Title: Proteins co-purifying with endogenous GFP-tagged NRBP1 from human HEK293 cells under hypertonic sorbitol stress

NRBP1 is a pseudokinase related to the WNK kinases. WNK kinases are switched on by osmotic stress and then activate SPAK and OXSR1, which regulate cation-chloride cotransporters. GFP-tagged endogenous NRBP1 was pulled down from HEK293 cells after 30 min in 0.5 M sorbitol, a hypertonic shock. Pull-downs from sorbitol-treated parental cells without the tag serve as the background control.

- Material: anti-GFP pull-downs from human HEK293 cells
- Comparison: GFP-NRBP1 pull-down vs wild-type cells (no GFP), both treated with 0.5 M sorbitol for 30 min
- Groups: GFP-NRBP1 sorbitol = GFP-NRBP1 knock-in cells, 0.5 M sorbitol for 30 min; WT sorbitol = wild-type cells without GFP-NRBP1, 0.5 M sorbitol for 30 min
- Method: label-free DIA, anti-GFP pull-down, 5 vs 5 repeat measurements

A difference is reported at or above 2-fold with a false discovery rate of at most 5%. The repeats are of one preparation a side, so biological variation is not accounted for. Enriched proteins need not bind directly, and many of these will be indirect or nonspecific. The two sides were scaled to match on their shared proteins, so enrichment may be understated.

Of 3989 proteins tested, 185 were enriched.

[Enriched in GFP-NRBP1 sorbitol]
- ELOB Elongin-B  510-fold, 5/5 agree, q=1e-11
- ELOC Elongin-C  480-fold, 5/5 agree, q=1e-11
- NRBP1 Nuclear receptor-binding protein  150-fold, 5/5 agree, q=0.0003
- IRS4 Insulin receptor substrate 4  92-fold, 5/5 agree, q=4e-08
- TSC22D1 TSC22 domain family protein 1  64-fold, 5/5 agree, q=5e-06
- TSC22D2 TSC22 domain family protein 2  39-fold, 5/5 agree, q=2e-05
- WNK1 Serine/threonine-protein kinase WNK1  20-fold, 5/5 agree, q=2e-06
- KEAP1 Kelch-like ECH-associated protein 1  11-fold, 5/5 agree, q=1e-07
- PIK3R1 Phosphatidylinositol 3-kinase regulatory subunit alpha  10-fold, 5/5 agree, q=0.0001
- NME3 Nucleoside diphosphate kinase 3  9.9-fold, 5/5 agree, q=1e-06
- TFAP2A Transcription factor AP-2-alpha  9.8-fold, 5/5 agree, q=1e-07
- FAM117B Protein FAM117B  8.9-fold, 5/5 agree, q=8e-05
- MAP7D2 MAP7 domain-containing protein 2  7.8-fold, 5/5 agree, q=2e-05
- APOBEC3B DNA dC->dU-editing enzyme APOBEC-3B  7.6-fold, 5/5 agree, q=6e-06
- PIK3R2 Phosphatidylinositol 3-kinase regulatory subunit beta  6.9-fold, 5/5 agree, q=4e-06
- HSPA1A/HSPA1B Heat shock 70 kDa protein 1A  5.3-fold, 5/5 agree, q=2e-08
- DECR1 2,4-dienoyl-CoA reductase [(3E)-enoyl-CoA-producing], mitochondrial  4.8-fold, 5/5 agree, q=0.04
- MAGED1 Melanoma-associated antigen D1  4.7-fold, 5/5 agree, q=1e-06
- KHDRBS3 KH domain-containing, RNA-binding, signal transduction-associated protein 3  4.1-fold, 5/5 agree, q=5e-06
- FBXW11 F-box/WD repeat-containing protein 11  4-fold, 5/5 agree, q=2e-05
- HSPA5 Endoplasmic reticulum chaperone BiP  3.9-fold, 5/5 agree, q=2e-05
- SHKBP1 SH3KBP1-binding protein 1  3.9-fold, 5/5 agree, q=2e-05
- STK39 STE20/SPS1-related proline-alanine-rich protein kinase  3.8-fold, 5/5 agree, q=5e-05
- GATA6 Transcription factor GATA-6  3.7-fold, 5/5 agree, q=0.0001
- BAG6 Large proline-rich protein BAG6  3.7-fold, 5/5 agree, q=1e-05
- ARPIN Arpin  3.5-fold, 5/5 agree, q=0.001
- BTRC F-box/WD repeat-containing protein 1A  3.5-fold, 5/5 agree, q=7e-05
- CPVL Probable serine carboxypeptidase CPVL  3.5-fold, 5/5 agree, q=2e-07
- ACAA2 3-ketoacyl-CoA thiolase, mitochondrial  3.5-fold, 2/2 agree, q=0.004
- PJA1 E3 ubiquitin-protein ligase Praja-1  3.5-fold, 5/5 agree, q=0.001
- GPRASP2 G-protein coupled receptor-associated sorting protein 2  3.4-fold, 5/5 agree, q=1e-05
- KRT18 Keratin, type I cytoskeletal 18  3.4-fold, 5/5 agree, q=2e-05
- NAXE NAD(P)H-hydrate epimerase  3.3-fold, 5/5 agree, q=0.003
- MORC4 MORC family CW-type zinc finger protein 4  3.3-fold, 5/5 agree, q=5e-06
- HOXB8 Homeobox protein Hox-B8  3.3-fold, 5/5 agree, q=5e-05
- CYBA Cytochrome b-245 light chain  3.2-fold, 5/5 agree, q=8e-05
- UBL4A Ubiquitin-like protein 4A  3.2-fold, 5/5 agree, q=0.0002
- HSPA9 Stress-70 protein, mitochondrial  3.2-fold, 5/5 agree, q=1e-06
- TCF25 Ribosome quality control complex subunit TCF25  3.2-fold, 5/5 agree, q=1e-05
- FKBP8 Peptidyl-prolyl cis-trans isomerase FKBP8  3.1-fold, 5/5 agree, q=1e-05
- DLG3 Disks large homolog 3  3.1-fold, 5/5 agree, q=0.002
- KRT8 Keratin, type II cytoskeletal 8  3.1-fold, 5/5 agree, q=8e-05
- RTKN Rhotekin  3.1-fold, 5/5 agree, q=8e-05
- SKI Ski oncogene  3.1-fold, 5/5 agree, q=1e-05
- MEIOC Meiosis-specific coiled-coil domain-containing protein MEIOC  3.1-fold, 5/5 agree, q=7e-06
- PNPLA6 Patatin-like phospholipase domain-containing protein 6  3.1-fold, 5/5 agree, q=1e-05
- HMOX2 Heme oxygenase 2  3.1-fold, 2/2 agree, q=0.04
- SIAH1 E3 ubiquitin-protein ligase SIAH1  3-fold, 5/5 agree, q=4e-05
- TUBB4A Tubulin beta-4A chain  3-fold, 5/5 agree, q=0.0003
- PJA2 E3 ubiquitin-protein ligase Praja-2  2.9-fold, 5/5 agree, q=0.0001
- KCTD3 BTB/POZ domain-containing protein KCTD3  2.9-fold, 5/5 agree, q=0.0001
- ACADSB Short/branched chain specific acyl-CoA dehydrogenase, mitochondrial  2.9-fold, 5/5 agree, q=0.008
- SMOC1 SPARC-related modular calcium-binding protein 1  2.9-fold, 4/4 agree, q=0.006
- KLHL26 Kelch-like protein 26  2.9-fold, 5/5 agree, q=0.0002
- HSPBP1 Hsp70-binding protein 1  2.9-fold, 5/5 agree, q=8e-05
- DCAF8 DDB1- and CUL4-associated factor 8  2.9-fold, 5/5 agree, q=0.02
- GFI1 Zinc finger protein Gfi-1  2.8-fold, 5/5 agree, q=0.0004
- PSME3 Proteasome activator complex subunit 3  2.8-fold, 5/5 agree, q=0.002
- LRCH2 Leucine-rich repeat and calponin homology domain-containing protein 2  2.8-fold, 5/5 agree, q=2e-05
- ARMCX3 Armadillo repeat-containing X-linked protein 3  2.8-fold, 5/5 agree, q=9e-06
- ARHGEF1 Rho guanine nucleotide exchange factor 1  2.8-fold, 4/4 agree, q=0.02
- HSPA8 Heat shock cognate 71 kDa protein  2.8-fold, 5/5 agree, q=2e-06
- TARBP1 tRNA (guanosine(18)-2'-O)-methyltransferase TARBP1  2.8-fold, 5/5 agree, q=3e-05
- IPP Actin-binding protein IPP  2.7-fold, 5/5 agree, q=0.0004
- TJP1 Tight junction protein 1  2.7-fold, 5/5 agree, q=2e-05
- RASSF7 Ras association domain-containing protein 7  2.7-fold, 5/5 agree, q=0.001
- SERPINA3 Alpha-1-antichymotrypsin  2.7-fold, 2/2 agree, q=0.05
- TRIM8 E3 ubiquitin-protein ligase TRIM8  2.7-fold, 5/5 agree, q=0.007
- PXDN Peroxidasin homolog  2.7-fold, 5/5 agree, q=0.0002
- PML Protein PML  2.7-fold, 5/5 agree, q=6e-05
- HOXC8 Homeobox protein Hox-C8  2.6-fold, 3/3 agree, q=0.02
- AEN Apoptosis-enhancing nuclease  2.6-fold, 5/5 agree, q=0.05
- RIOK2 Serine/threonine-protein kinase RIO2  2.6-fold, 5/5 agree, q=2e-05
- ALG13 UDP-N-acetylglucosamine transferase subunit ALG13  2.6-fold, 5/5 agree, q=6e-05
- FAM83H Protein FAM83H  2.6-fold, 5/5 agree, q=0.03
- ZNF589 Zinc finger protein 589  2.6-fold, 5/5 agree, q=3e-05
- FOXC1 Forkhead box protein C1  2.6-fold, 5/5 agree, q=0.0001
- NSF Vesicle-fusing ATPase  2.6-fold, 5/5 agree, q=0.004
- PCMTD2 Protein-L-isoaspartate O-methyltransferase domain-containing protein 2  2.5-fold, 5/5 agree, q=0.001
- VAMP7 Vesicle-associated membrane protein 7  2.5-fold, 2/2 agree, q=0.007
- WRAP73 WD repeat-containing protein WRAP73  2.5-fold, 5/5 agree, q=0.0001
- SNX18 Sorting nexin-18  2.5-fold, 5/5 agree, q=0.0002
- CSRP2 Cysteine and glycine-rich protein 2  2.5-fold, 5/5 agree, q=0.002
- SCD5 Stearoyl-CoA desaturase 5  2.5-fold, 5/5 agree, q=0.0006
- UNC119B Protein unc-119 homolog B  2.5-fold, 5/5 agree, q=0.0002
- CDC73 Parafibromin  2.5-fold, 5/5 agree, q=5e-05
- HOXC9 Homeobox protein Hox-C9  2.5-fold, 5/5 agree, q=0.004
- CEP78 Centrosomal protein of 78 kDa  2.5-fold, 5/5 agree, q=8e-05
- GET3 ATPase GET3  2.5-fold, 5/5 agree, q=0.003
- ASF1B Histone chaperone ASF1B  2.4-fold, 5/5 agree, q=0.0004
- KDELR2 ER lumen protein-retaining receptor 2  2.4-fold, 5/5 agree, q=0.03
- JAK1 Tyrosine-protein kinase JAK1  2.4-fold, 5/5 agree, q=0.0005
- COPE Coatomer subunit epsilon  2.4-fold, 5/5 agree, q=0.0002
- HERC5 E3 ISG15--protein ligase HERC5  2.4-fold, 5/5 agree, q=2e-05
- SEMA3C Semaphorin-3C  2.4-fold, 5/5 agree, q=0.0001
- TRIM32 E3 ubiquitin-protein ligase TRIM32  2.4-fold, 5/5 agree, q=0.0008
- NOB1 RNA-binding protein NOB1  2.4-fold, 5/5 agree, q=5e-05
- DPM1 Dolichol-phosphate mannosyltransferase subunit 1  2.4-fold, 5/5 agree, q=5e-05
- CLTC Clathrin heavy chain 1  2.4-fold, 5/5 agree, q=0.001
- CENPH Centromere protein H  2.4-fold, 4/4 agree, q=0.03
- SNX33 Sorting nexin-33  2.3-fold, 5/5 agree, q=0.0001
- FAM120C Constitutive coactivator of PPAR-gamma-like protein 2  2.3-fold, 5/5 agree, q=3e-05
- CLTB Clathrin light chain B  2.3-fold, 5/5 agree, q=0.006
- COPA Coatomer subunit alpha  2.3-fold, 5/5 agree, q=7e-05
- HAX1 HCLS1-associated protein X-1  2.3-fold, 5/5 agree, q=0.0001
- MAOA Amine oxidase [flavin-containing] A  2.3-fold, 3/3 agree, q=0.01
- HOXA5 Homeobox protein Hox-A5  2.3-fold, 5/5 agree, q=0.0001
- SLFN11 Schlafen family member 11  2.3-fold, 5/5 agree, q=3e-05
- KCTD15 BTB/POZ domain-containing protein KCTD15  2.3-fold, 5/5 agree, q=0.003
- OBSL1 Obscurin-like protein 1  2.3-fold, 5/5 agree, q=4e-05
- RHBDD2 Rhomboid domain-containing protein 2  2.3-fold, 5/5 agree, q=0.02
- OTX1 Homeobox protein OTX1  2.3-fold, 2/2 agree, q=0.02
- CLTA Clathrin light chain A  2.3-fold, 5/5 agree, q=0.002
- TC2N Tandem C2 domains nuclear protein  2.3-fold, 5/5 agree, q=0.001
- AHCYL1 S-adenosylhomocysteine hydrolase-like protein 1  2.2-fold, 5/5 agree, q=3e-05
- SLC25A5 ADP/ATP translocase 2  2.2-fold, 5/5 agree, q=6e-05
- NSMCE3 Non-structural maintenance of chromosomes element 3 homolog  2.2-fold, 5/5 agree, q=0.0001
- RNF25 E3 ubiquitin-protein ligase RNF25  2.2-fold, 3/3 agree, q=0.005
- APOBEC3C DNA dC->dU-editing enzyme APOBEC-3C  2.2-fold, 5/5 agree, q=0.0004
- ZFP36L1 mRNA decay activator protein ZFP36L1  2.2-fold, 5/5 agree, q=0.03
- PPFIA1 Liprin-alpha-1  2.2-fold, 5/5 agree, q=4e-05
- NSMCE1 Non-structural maintenance of chromosomes element 1 homolog  2.2-fold, 5/5 agree, q=0.001
- EPB41L4B Band 4.1-like protein 4B  2.2-fold, 5/5 agree, q=0.001
- KLHL13 Kelch-like protein 13  2.2-fold, 5/5 agree, q=0.002
- UACA Uveal autoantigen with coiled-coil domains and ankyrin repeats  2.2-fold, 4/4 agree, q=0.0006
- HSPH1 Heat shock protein 105 kDa  2.2-fold, 5/5 agree, q=0.001
- SSX2IP Afadin- and alpha-actinin-binding protein  2.2-fold, 5/5 agree, q=0.0002
- MSANTD3 Myb/SANT-like DNA-binding domain-containing protein 3  2.2-fold, 5/5 agree, q=0.0003
- CTNND1 Catenin delta-1  2.2-fold, 5/5 agree, q=2e-05
- BAG5 BAG family molecular chaperone regulator 5  2.2-fold, 5/5 agree, q=0.004
- NFIC Nuclear factor 1 C-type  2.2-fold, 4/4 agree, q=0.002
- SLC2A1 Solute carrier family 2, facilitated glucose transporter member 1  2.1-fold, 5/5 agree, q=0.01
- AIFM1 Apoptosis-inducing factor 1, mitochondrial  2.1-fold, 5/5 agree, q=6e-05
- CLK3 Dual specificity protein kinase CLK3  2.1-fold, 5/5 agree, q=6e-05
- COX5A Cytochrome c oxidase subunit 5A, mitochondrial  2.1-fold, 2/2 agree, q=0.02
- SLC25A17 Peroxisomal membrane protein PMP34  2.1-fold, 5/5 agree, q=7e-05
- RIOX1 Ribosomal oxygenase 1  2.1-fold, 5/5 agree, q=0.0007
- MLLT11 Protein AF1q  2.1-fold, 5/5 agree, q=0.008
- IGBP1 Immunoglobulin-binding protein 1  2.1-fold, 5/5 agree, q=0.0004
- RSU1 Ras suppressor protein 1  2.1-fold, 4/4 agree, q=0.002
- PKP3 Plakophilin-3  2.1-fold, 5/5 agree, q=2e-05
- RCN2 Reticulocalbin-2  2.1-fold, 5/5 agree, q=0.0001
- CDK5 Cyclin-dependent kinase 5  2.1-fold, 4/4 agree, q=0.01
- RBPMS2 RNA-binding protein with multiple splicing 2  2.1-fold, 5/5 agree, q=0.001
- RBM41 RNA-binding protein 41  2.1-fold, 5/5 agree, q=0.0004
- REEP2 Receptor expression-enhancing protein 2  2.1-fold, 5/5 agree, q=0.02
- MYO9B Unconventional myosin-IXb  2.1-fold, 5/5 agree, q=0.01
- CCDC106 Coiled-coil domain-containing protein 106  2.1-fold, 5/5 agree, q=7e-05
- FBXO22 F-box only protein 22  2.1-fold, 5/5 agree, q=0.001
- NAA38 N-alpha-acetyltransferase 38, NatC auxiliary subunit  2.1-fold, 5/5 agree, q=0.0008
- LIMS1 LIM and senescent cell antigen-like-containing domain protein 1  2.1-fold, 5/5 agree, q=0.009
- NTPCR Cancer-related nucleoside-triphosphatase  2.1-fold, 5/5 agree, q=0.0008
- SIPA1L2 Signal-induced proliferation-associated 1-like protein 2  2-fold, 5/5 agree, q=0.0006
- R3HDM4 R3H domain-containing protein 4  2-fold, 5/5 agree, q=0.03
- ZNF780A Zinc finger protein 780A  2-fold, 3/3 agree, q=0.01
- NDEL1 Nuclear distribution protein nudE-like 1  2-fold, 4/4 agree, q=0.03
- ADAMTS1 A disintegrin and metalloproteinase with thrombospondin motifs 1  2-fold, 5/5 agree, q=0.0009
- PNMA2 Paraneoplastic antigen Ma2  2-fold, 5/5 agree, q=0.006
- MPDU1 Mannose-P-dolichol utilization defect 1 protein  2-fold, 5/5 agree, q=0.02
- TCEAL4 Transcription elongation factor A protein-like 4  2-fold, 5/5 agree, q=0.0005
- SLC25A10 Mitochondrial dicarboxylate carrier  2-fold, 5/5 agree, q=0.0001
- AHR Aryl hydrocarbon receptor  2-fold, 5/5 agree, q=0.0005
- PTPN14 Tyrosine-protein phosphatase non-receptor type 14  2-fold, 5/5 agree, q=0.0005
- DNA2 DNA replication ATP-dependent helicase/nuclease DNA2  2-fold, 5/5 agree, q=0.0008
- DYNC2I2 Cytoplasmic dynein 2 intermediate chain 2  2-fold, 5/5 agree, q=0.0002
- PIK3C2A Phosphatidylinositol 4-phosphate 3-kinase C2 domain-containing subunit alpha  2-fold, 5/5 agree, q=5e-05
- MCCC2 Methylcrotonoyl-CoA carboxylase beta chain, mitochondrial  2-fold, 5/5 agree, q=0.0003

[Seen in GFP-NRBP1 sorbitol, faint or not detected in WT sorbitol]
- TSC22D4 TSC22 domain family protein 4  5/5 replicates
- TSC22D3 TSC22 domain family protein 3  5/5 replicates
- WNK3 Serine/threonine-protein kinase WNK3  5/5 replicates
- WNK2 Serine/threonine-protein kinase WNK2  5/5 replicates
- CDK18 Cyclin-dependent kinase 18  5/5 replicates
- OAS3 2'-5'-oligoadenylate synthase 3  5/5 replicates
- HSPA1L Heat shock 70 kDa protein 1-like  4/5 replicates
- FAM111B Serine protease FAM111B  5/5 replicates
- TNK1 Non-receptor tyrosine-protein kinase TNK1  5/5 replicates
- KLHL22 Kelch-like protein 22  4/5 replicates
- HOXC11 Homeobox protein Hox-C11  5/5 replicates
- TRIM9 E3 ubiquitin-protein ligase TRIM9  5/5 replicates
- JADE3 Protein Jade-3  4/5 replicates
- LONP2 Lon protease homolog 2, peroxisomal  4/5 replicates
- KLHL9 Kelch-like protein 9  4/5 replicates
- PIK3R3 Phosphatidylinositol 3-kinase regulatory subunit gamma  5/5 replicates
- B4GAT1 Beta-1,4-glucuronyltransferase 1  4/5 replicates
- C2CD5 C2 domain-containing protein 5  4/5 replicates

Besides Elongin B/C and the TSC22 adaptors, WNK1 is strongly enriched. WNK2, WNK3 and TSC22D4 were detected only with the tagged bait, and SPAK (STK39) is also enriched. Together these place NRBP1 in a complex with the WNK–SPAK signalling module under osmotic stress. The five replicates per group are technical repeats of pull-downs from one cell line each, not independent biological samples.